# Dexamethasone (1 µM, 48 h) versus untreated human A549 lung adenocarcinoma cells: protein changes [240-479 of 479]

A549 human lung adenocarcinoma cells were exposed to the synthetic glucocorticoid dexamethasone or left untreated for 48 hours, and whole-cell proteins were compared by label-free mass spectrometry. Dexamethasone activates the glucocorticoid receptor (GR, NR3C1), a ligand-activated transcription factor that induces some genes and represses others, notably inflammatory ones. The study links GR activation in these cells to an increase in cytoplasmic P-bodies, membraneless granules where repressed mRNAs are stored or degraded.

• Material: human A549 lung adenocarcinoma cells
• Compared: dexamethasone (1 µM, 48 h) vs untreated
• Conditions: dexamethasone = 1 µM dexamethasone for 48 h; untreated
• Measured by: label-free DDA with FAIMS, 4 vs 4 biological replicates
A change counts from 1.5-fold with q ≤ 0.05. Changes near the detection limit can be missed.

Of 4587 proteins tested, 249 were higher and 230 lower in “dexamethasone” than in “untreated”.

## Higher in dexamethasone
• UNK (RING finger protein unkempt homolog) | 2-fold, 4/4 agree
• SERPINE1 (Plasminogen activator inhibitor 1) | 1.9-fold, 4/4 agree
• NOL3 (Nucleolar protein 3) | 1.9-fold, 4/4 agree
• GLDC (Glycine dehydrogenase (decarboxylating), mitochondrial) | 1.9-fold, 4/4 agree
• RPAP1 (RNA polymerase II-associated protein 1) | 1.9-fold, 4/4 agree
• JAK1 (Tyrosine-protein kinase JAK1) | 1.9-fold, 4/4 agree
• MGST1 (Microsomal glutathione S-transferase 1) | 1.9-fold, 4/4 agree
• S100A10 (Protein S100-A10) | 1.9-fold, 4/4 agree
• SCPEP1 (Retinoid-inducible serine carboxypeptidase) | 1.9-fold, 4/4 agree
• CD109 (CD109 antigen) | 1.9-fold, 4/4 agree
• ITGB4 (Integrin beta-4) | 1.9-fold, 4/4 agree
• TP53I3 (Quinone oxidoreductase PIG3) | 1.9-fold, 4/4 agree
• ITPR3 (Inositol 1,4,5-trisphosphate-gated calcium channel ITPR3) | 1.9-fold, 4/4 agree
• AKAP13 (A-kinase anchor protein 13) | 1.9-fold, 4/4 agree
• PON2 (Serum paraoxonase/arylesterase 2) | 1.9-fold, 4/4 agree
• MSI2 (RNA-binding protein Musashi homolog 2) | 1.9-fold, 4/4 agree
• GPR143 (G-protein coupled receptor 143) | 1.9-fold, 4/4 agree
• AGRN (Agrin) | 1.9-fold, 4/4 agree
• PROCR (Endothelial protein C receptor) | 1.8-fold, 4/4 agree
• CLASP1 (CLIP-associating protein 1) | 1.8-fold, 4/4 agree
• SIRT2 (NAD-dependent protein deacetylase sirtuin-2) | 1.8-fold, 4/4 agree
• TPM2 (Tropomyosin beta chain) | 1.8-fold, 4/4 agree
• HIP1R (Huntingtin-interacting protein 1-related protein) | 1.8-fold, 4/4 agree
• GSDME (Gasdermin-E) | 1.8-fold, 4/4 agree
• ADGRG6 (Adhesion G-protein coupled receptor G6) | 1.8-fold, 4/4 agree
• FRK (Tyrosine-protein kinase FRK) | 1.8-fold, 4/4 agree
• TBC1D2 (TBC1 domain family member 2A) | 1.8-fold, 4/4 agree
• TMEM43 (Transmembrane protein 43) | 1.8-fold, 4/4 agree
• EIF4A2 (Eukaryotic initiation factor 4A-II) | 1.8-fold, 4/4 agree
• RETSAT (All-trans-retinol 13,14-reductase) | 1.8-fold, 4/4 agree
• CASTOR2 (Cytosolic arginine sensor for mTORC1 subunit 2) | 1.8-fold, 4/4 agree
• LLGL2 (LLGL scribble cell polarity complex component 2) | 1.8-fold, 4/4 agree
• TTLL12 (Tubulin--tyrosine ligase-like protein 12) | 1.7-fold, 4/4 agree
• FASTKD5 (FAST kinase domain-containing protein 5, mitochondrial) | 1.7-fold, 4/4 agree
• ABTB3 (Ankyrin repeat- and BTB/POZ domain-containing protein 3) | 1.7-fold, 4/4 agree
• GIPC1 (PDZ domain-containing protein GIPC1) | 1.7-fold, 4/4 agree
• ITGA3 (Integrin alpha-3) | 1.7-fold, 4/4 agree
• ZNF281 (Zinc finger protein 281) | 1.7-fold, 4/4 agree
• NEO1 (Neogenin) | 1.7-fold, 4/4 agree
• B4GALT1 (Beta-1,4-galactosyltransferase 1) | 1.7-fold, 4/4 agree
• PXN (Paxillin) | 1.7-fold, 4/4 agree
• LIMCH1 (LIM and calponin homology domains-containing protein 1) | 1.7-fold, 4/4 agree
• TM9SF1 (Transmembrane 9 superfamily member 1) | 1.7-fold, 4/4 agree
• EEA1 (Early endosome antigen 1) | 1.7-fold, 4/4 agree
• GLB1 (Beta-galactosidase) | 1.7-fold, 4/4 agree
• TMEM106B (Transmembrane protein 106B) | 1.7-fold, 4/4 agree
• EPS8 (Epidermal growth factor receptor kinase substrate 8) | 1.7-fold, 4/4 agree
• UBXN6 (UBX domain-containing protein 6) | 1.7-fold, 3/3 agree
• AGTRAP (Type-1 angiotensin II receptor-associated protein) | 1.7-fold, 4/4 agree
• GFM1 (Elongation factor G, mitochondrial) | 1.7-fold, 4/4 agree
• THBS1 (Thrombospondin-1) | 1.7-fold, 4/4 agree
• STIM1 (Stromal interaction molecule 1) | 1.7-fold, 4/4 agree
• F11R (Junctional adhesion molecule A) | 1.7-fold, 4/4 agree
• NDUFB7 (NADH dehydrogenase [ubiquinone] 1 beta subcomplex subunit 7) | 1.7-fold, 4/4 agree
• GLRX (Glutaredoxin-1) | 1.7-fold, 4/4 agree
• HSPB8 (Heat shock protein beta-8) | 1.7-fold, 4/4 agree
• HK1 (Hexokinase-1) | 1.7-fold, 4/4 agree
• ESYT2 (Extended synaptotagmin-2) | 1.7-fold, 4/4 agree
• PEX11B (Peroxisomal membrane protein 11B) | 1.6-fold, 4/4 agree
• DECR1 (2,4-dienoyl-CoA reductase [(3E)-enoyl-CoA-producing], mitochondrial) | 1.6-fold, 4/4 agree
• PTK2 (Focal adhesion kinase 1) | 1.6-fold, 4/4 agree
• PLXNB2 (Plexin-B2) | 1.6-fold, 4/4 agree
• NDUFA12 (NADH dehydrogenase [ubiquinone] 1 alpha subcomplex subunit 12) | 1.6-fold, 4/4 agree
• ACOT7 (Cytosolic acyl coenzyme A thioester hydrolase) | 1.6-fold, 4/4 agree
• ITPK1 (Inositol-tetrakisphosphate 1-kinase) | 1.6-fold, 4/4 agree
• VASP (Vasodilator-stimulated phosphoprotein) | 1.6-fold, 4/4 agree
• ENAH (Protein enabled homolog) | 1.6-fold, 4/4 agree
• CORO7 (Coronin-7) | 1.6-fold, 4/4 agree
• EPHX2 (Bifunctional epoxide hydrolase 2) | 1.6-fold, 4/4 agree
• GPC1 (Glypican-1) | 1.6-fold, 4/4 agree
• TMEM192 (Transmembrane protein 192) | 1.6-fold, 4/4 agree
• YES1 (Tyrosine-protein kinase Yes) | 1.6-fold, 4/4 agree
• EGFR (Epidermal growth factor receptor) | 1.6-fold, 4/4 agree
• TMEM165 (Putative divalent cation/proton antiporter TMEM165) | 1.6-fold, 4/4 agree
• MAP2K2 (Dual specificity mitogen-activated protein kinase kinase 2) | 1.6-fold, 4/4 agree
• CAV2 (Caveolin-2) | 1.6-fold, 4/4 agree
• PARP9 (Protein mono-ADP-ribosyltransferase PARP9) | 1.6-fold, 4/4 agree
• IMPDH1 (Inosine-5'-monophosphate dehydrogenase 1) | 1.6-fold, 4/4 agree
• CTSD (Cathepsin D) | 1.6-fold, 4/4 agree
• ACOX1 (Peroxisomal acyl-coenzyme A oxidase 1) | 1.6-fold, 4/4 agree
• WDR13 (WD repeat-containing protein 13) | 1.6-fold, 4/4 agree
• LAMA5 (Laminin subunit alpha-5) | 1.6-fold, 4/4 agree
• CES1 (Liver carboxylesterase 1) | 1.6-fold, 4/4 agree
• BCKDHA (2-oxoisovalerate dehydrogenase subunit alpha, mitochondrial) | 1.6-fold, 4/4 agree
• PRDX6 (Peroxiredoxin-6) | 1.6-fold, 4/4 agree
• AKR1C2 (Aldo-keto reductase family 1 member C2) | 1.6-fold, 4/4 agree
• ATP5MK (ATP synthase F(0) complex subunit k, mitochondrial) | 1.6-fold, 4/4 agree
• RPRD1B (Regulation of nuclear pre-mRNA domain-containing protein 1B) | 1.6-fold, 4/4 agree
• CAPN2 (Calpain-2 catalytic subunit) | 1.6-fold, 4/4 agree
• SHMT1 (Serine hydroxymethyltransferase, cytosolic) | 1.6-fold, 4/4 agree
• GOLPH3 (Golgi phosphoprotein 3) | 1.6-fold, 4/4 agree
• SLC38A1 (Sodium-coupled neutral amino acid symporter 1) | 1.6-fold, 4/4 agree
• MCCC1 (Methylcrotonoyl-CoA carboxylase subunit alpha, mitochondrial) | 1.6-fold, 4/4 agree
• AP3B1 (AP-3 complex subunit beta-1) | 1.6-fold, 4/4 agree
• HS1BP3 (HCLS1-binding protein 3) | 1.6-fold, 4/4 agree
• EXD2 (Exonuclease 3'-5' domain-containing protein 2) | 1.5-fold, 4/4 agree
• HIBADH (3-hydroxyisobutyrate dehydrogenase, mitochondrial) | 1.5-fold, 4/4 agree
• PCYOX1L (Prenylcysteine oxidase 1-like) | 1.5-fold, 4/4 agree
• ABCC3 (ATP-binding cassette sub-family C member 3) | 1.5-fold, 4/4 agree
• CDC42BPB (Serine/threonine-protein kinase MRCK beta) | 1.5-fold, 4/4 agree
• SLC44A1 (Choline transporter-like protein 1) | 1.5-fold, 4/4 agree
• SCP2 (Sterol carrier protein 2) | 1.5-fold, 4/4 agree
• CD59 (CD59 glycoprotein) | 1.5-fold, 4/4 agree
• ANXA2 (Annexin A2) | 1.5-fold, 4/4 agree
• GRHPR (Glyoxylate reductase/hydroxypyruvate reductase) | 1.5-fold, 4/4 agree
• PACSIN2 (Protein kinase C and casein kinase substrate in neurons protein 2) | 1.5-fold, 4/4 agree
• PLA2G4E (Cytosolic phospholipase A2 epsilon) | 1.5-fold, 4/4 agree
• GHITM (Growth hormone-inducible transmembrane protein) | 1.5-fold, 4/4 agree
• CAVIN1 (Caveolae-associated protein 1) | 1.5-fold, 4/4 agree
• NAMPT (Nicotinamide phosphoribosyltransferase) | 1.5-fold, 4/4 agree
• SOD2 (Superoxide dismutase [Mn], mitochondrial) | 1.5-fold, 4/4 agree
• ECI1 (Enoyl-CoA delta isomerase 1, mitochondrial) | 1.5-fold, 4/4 agree
• MAP4K2 (Mitogen-activated protein kinase kinase kinase kinase 2) | 1.5-fold, 4/4 agree
• CTSB (Cathepsin B) | 1.5-fold, 4/4 agree
• PAPSS2 (Bifunctional 3'-phosphoadenosine 5'-phosphosulfate synthase 2) | 1.5-fold, 4/4 agree
• PSAP (Prosaposin) | 1.5-fold, 4/4 agree
• GNS (N-acetylglucosamine-6-sulfatase) | 1.5-fold, 4/4 agree
• RDX (Radixin) | 1.5-fold, 4/4 agree
• ASAH1 (Acid ceramidase) | 1.5-fold, 4/4 agree
• COX6C (Cytochrome c oxidase subunit 6C) | 1.5-fold, 4/4 agree
• TSPAN15 (Tetraspanin-15) | 1.5-fold, 4/4 agree
• AHNAK2 (Protein AHNAK2) | 1.5-fold, 4/4 agree
• PDCD4 (Programmed cell death protein 4) | 1.5-fold, 4/4 agree
• MAP7D1 (MAP7 domain-containing protein 1) | 1.5-fold, 4/4 agree
• DLG5 (Disks large homolog 5) | 1.5-fold, 4/4 agree
• SEMA3C (Semaphorin-3C) | 1.5-fold, 4/4 agree
• FLOT2 (Flotillin-2) | 1.5-fold, 4/4 agree
• ACO2 (Aconitate hydratase, mitochondrial) | 1.5-fold, 4/4 agree
• GATD3B (Putative glutamine amidotransferase-like class 1 domain-containing protein 3B, mitochondrial) | 1.5-fold, 4/4 agree

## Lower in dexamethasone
• PTMA (Prothymosin alpha) | 1.9-fold, 4/4 agree
• CYP2S1 (Cytochrome P450 2S1) | 1.9-fold, 4/4 agree
• DPYSL3 (Dihydropyrimidinase-related protein 3) | 1.9-fold, 4/4 agree
• EPHB2 (Ephrin type-B receptor 2) | 1.9-fold, 4/4 agree
• HAUS6 (HAUS augmin-like complex subunit 6) | 1.9-fold, 4/4 agree
• PRAG1 (Inactive tyrosine-protein kinase PRAG1) | 1.9-fold, 4/4 agree
• UHRF1 (E3 ubiquitin-protein ligase UHRF1) | 1.9-fold, 4/4 agree
• DHFR (Dihydrofolate reductase) | 1.9-fold, 4/4 agree
• UTP6 (U3 small nucleolar RNA-associated protein 6 homolog) | 1.9-fold, 4/4 agree
• RACGAP1 (Rac GTPase-activating protein 1) | 1.8-fold, 4/4 agree
• EPB41L2 (Band 4.1-like protein 2) | 1.8-fold, 4/4 agree
• CTDSPL2 (CTD small phosphatase-like protein 2) | 1.8-fold, 4/4 agree
• UBASH3B (Ubiquitin-associated and SH3 domain-containing protein B) | 1.8-fold, 4/4 agree
• FHL3 (Four and a half LIM domains protein 3) | 1.8-fold, 4/4 agree
• ASNS (Asparagine synthetase [glutamine-hydrolyzing]) | 1.8-fold, 4/4 agree
• DUT (Deoxyuridine 5'-triphosphate nucleotidohydrolase, mitochondrial) | 1.8-fold, 4/4 agree
• GINS3 (DNA replication complex GINS protein PSF3) | 1.8-fold, 4/4 agree
• DCK (Deoxycytidine kinase) | 1.8-fold, 4/4 agree
• KDM2A (Lysine-specific demethylase 2A) | 1.8-fold, 4/4 agree
• QKI (KH domain-containing RNA-binding protein QKI) | 1.8-fold, 4/4 agree
• KDM5D (Lysine-specific demethylase 5D) | 1.8-fold, 4/4 agree
• UCK2 (Uridine-cytidine kinase 2) | 1.8-fold, 4/4 agree
• PLK1 (Serine/threonine-protein kinase PLK1) | 1.8-fold, 4/4 agree
• RFC5 (Replication factor C subunit 5) | 1.8-fold, 4/4 agree
• KIF22 (Kinesin-like protein KIF22) | 1.8-fold, 4/4 agree
• NCAPG (Condensin complex subunit 3) | 1.8-fold, 4/4 agree
• CLU (Clusterin) | 1.8-fold, 4/4 agree
• PRIM2 (DNA primase large subunit) | 1.8-fold, 4/4 agree
• NCAPH (Condensin complex subunit 2) | 1.8-fold, 4/4 agree
• MSH2 (DNA mismatch repair protein Msh2) | 1.8-fold, 4/4 agree
• CDC27 (Cell division cycle protein 27 homolog) | 1.8-fold, 4/4 agree
• ESRRB (Steroid hormone receptor ERR2) | 1.8-fold, 4/4 agree
• CBR3 (Carbonyl reductase [NADPH] 3) | 1.7-fold, 4/4 agree
• ZNF598 (E3 ubiquitin-protein ligase ZNF598) | 1.7-fold, 4/4 agree
• DHPS (Deoxyhypusine synthase) | 1.7-fold, 4/4 agree
• MED14 (Mediator of RNA polymerase II transcription subunit 14) | 1.7-fold, 4/4 agree
• DAXX (Death domain-associated protein 6) | 1.7-fold, 4/4 agree
• CD44 (CD44 antigen) | 1.7-fold, 4/4 agree
• NPEPPSL1 (Puromycin-sensitive aminopeptidase-like protein) | 1.7-fold, 4/4 agree
• MID1 (E3 ubiquitin-protein ligase Midline-1) | 1.7-fold, 4/4 agree
• PUM1 (Pumilio homolog 1) | 1.7-fold, 4/4 agree
• ARHGAP5 (Rho GTPase-activating protein 5) | 1.7-fold, 4/4 agree
• BCL7B (B-cell CLL/lymphoma 7 protein family member B) | 1.7-fold, 4/4 agree
• KIFC3 (Kinesin-like protein KIFC3) | 1.7-fold, 4/4 agree
• EED (Polycomb protein EED) | 1.7-fold, 4/4 agree
• LMF2 (Lipase maturation factor 2) | 1.7-fold, 4/4 agree
• MCM6 (DNA replication licensing factor MCM6) | 1.7-fold, 4/4 agree
• DHX34 (Probable ATP-dependent RNA helicase DHX34) | 1.7-fold, 4/4 agree
• SBNO1 (Protein strawberry notch homolog 1) | 1.7-fold, 4/4 agree
• CKS1B (Cyclin-dependent kinases regulatory subunit 1) | 1.7-fold, 4/4 agree
• CPLX2 (Complexin-2) | 1.7-fold, 4/4 agree
• MSH6 (DNA mismatch repair protein Msh6) | 1.7-fold, 4/4 agree
• BCAR1 (Breast cancer anti-estrogen resistance protein 1) | 1.7-fold, 4/4 agree
• PACSIN3 (Protein kinase C and casein kinase substrate in neurons protein 3) | 1.7-fold, 4/4 agree
• PARD3 (Partitioning defective 3 homolog) | 1.7-fold, 4/4 agree
• PRIM1 (DNA primase small subunit) | 1.7-fold, 4/4 agree
• LIG1 (DNA ligase 1) | 1.7-fold, 4/4 agree
• TRRAP (Transformation/transcription domain-associated protein) | 1.7-fold, 4/4 agree
• HMOX1 (Heme oxygenase 1) | 1.7-fold, 4/4 agree
• MAN2A1 (Alpha-mannosidase 2) | 1.7-fold, 4/4 agree
• MALT1 (Mucosa-associated lymphoid tissue lymphoma translocation protein 1) | 1.7-fold, 4/4 agree
• IRF2BP2 (Interferon regulatory factor 2-binding protein 2) | 1.7-fold, 4/4 agree
• HAT1 (Histone acetyltransferase type B catalytic subunit) | 1.7-fold, 4/4 agree
• RIF1 (Telomere-associated protein RIF1) | 1.7-fold, 4/4 agree
• OGFOD1 (Prolyl 3-hydroxylase OGFOD1) | 1.6-fold, 4/4 agree
• CASP7 (Caspase-7) | 1.6-fold, 4/4 agree
• MCM5 (DNA replication licensing factor MCM5) | 1.6-fold, 4/4 agree
• MARCKSL1 (MARCKS-related protein) | 1.6-fold, 4/4 agree
• GPATCH11 (G patch domain-containing protein 11) | 1.6-fold, 4/4 agree
• DDB2 (DNA damage-binding protein 2) | 1.6-fold, 4/4 agree
• WDR6 (tRNA (34-2'-O)-methyltransferase regulator WDR6) | 1.6-fold, 4/4 agree
• KPNA2 (Importin subunit alpha-1) | 1.6-fold, 4/4 agree
• DCAF1 (DDB1- and CUL4-associated factor 1) | 1.6-fold, 4/4 agree
• MCM4 (DNA replication licensing factor MCM4) | 1.6-fold, 4/4 agree
• RFC1 (Replication factor C subunit 1) | 1.6-fold, 4/4 agree
• YRDC (Threonylcarbamoyl-AMP synthase) | 1.6-fold, 4/4 agree
• METTL9 (Protein-L-histidine N-pros-methyltransferase) | 1.6-fold, 4/4 agree
• PACS1 (Phosphofurin acidic cluster sorting protein 1) | 1.6-fold, 4/4 agree
• SEC61A2 (Protein transport protein Sec61 subunit alpha isoform 2) | 1.6-fold, 4/4 agree
• NUDT1 (Oxidized purine nucleoside triphosphate hydrolase) | 1.6-fold, 4/4 agree
• CBX5 (Chromobox protein homolog 5) | 1.6-fold, 4/4 agree
• MCM7 (DNA replication licensing factor MCM7) | 1.6-fold, 4/4 agree
• MTA1 (Metastasis-associated protein MTA1) | 1.6-fold, 4/4 agree
• KIF14 (Kinesin-like protein KIF14) | 1.6-fold, 4/4 agree
• DNAJA1 (DnaJ homolog subfamily A member 1) | 1.6-fold, 4/4 agree
• CKS2 (Cyclin-dependent kinases regulatory subunit 2) | 1.6-fold, 4/4 agree
• HLTF (Helicase-like transcription factor) | 1.6-fold, 4/4 agree
• BCAS2 (Pre-mRNA-splicing factor SPF27) | 1.6-fold, 4/4 agree
• RAB34 (Ras-related protein Rab-34) | 1.6-fold, 4/4 agree
• FTL (Ferritin light chain) | 1.6-fold, 4/4 agree
• SAAL1 (Protein SAAL1) | 1.6-fold, 4/4 agree
• IQGAP3 (Ras GTPase-activating-like protein IQGAP3) | 1.6-fold, 4/4 agree
• SIPA1L3 (Signal-induced proliferation-associated 1-like protein 3) | 1.6-fold, 4/4 agree
• HSPH1 (Heat shock protein 105 kDa) | 1.6-fold, 4/4 agree
• EIF4G2 (Eukaryotic translation initiation factor 4 gamma 2) | 1.5-fold, 4/4 agree
• ARRB2 (Beta-arrestin-2) | 1.5-fold, 4/4 agree
• SCAF11 (Protein SCAF11) | 1.5-fold, 4/4 agree
• SRFBP1 (Serum response factor-binding protein 1) | 1.5-fold, 4/4 agree
• PRAME (Melanoma antigen preferentially expressed in tumors) | 1.5-fold, 4/4 agree
• PAF1 (RNA polymerase II-associated factor 1 homolog) | 1.5-fold, 4/4 agree
• SCD (Stearoyl-CoA desaturase) | 1.5-fold, 4/4 agree
• SMPD4 (Sphingomyelin phosphodiesterase 4) | 1.5-fold, 4/4 agree
• PLXDC2 (Plexin domain-containing protein 2) | 1.5-fold, 3/3 agree
• RNASEH2B (Ribonuclease H2 subunit B) | 1.5-fold, 4/4 agree
• RFC3 (Replication factor C subunit 3) | 1.5-fold, 4/4 agree
• ARL6 (ADP-ribosylation factor-like protein 6) | 1.5-fold, 4/4 agree
• ROCK2 (Rho-associated protein kinase 2) | 1.5-fold, 4/4 agree
• RIOX2 (Ribosomal oxygenase 2) | 1.5-fold, 4/4 agree
• KIF23 (Kinesin-like protein KIF23) | 1.5-fold, 4/4 agree
• RNASEH2C (Ribonuclease H2 subunit C) | 1.5-fold, 4/4 agree
• CDC34 (Ubiquitin-conjugating enzyme E2 R1) | 1.5-fold, 4/4 agree